PG 42:6

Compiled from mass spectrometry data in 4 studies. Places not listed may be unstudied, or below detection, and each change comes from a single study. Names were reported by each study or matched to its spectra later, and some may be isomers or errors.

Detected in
- Huh7 cells (Homo sapiens) [1 study]
- BT-549 cells (Homo sapiens) [1 study]
- prostate (Homo sapiens) [1 study]
- distal colon (Rattus norvegicus) [1 study]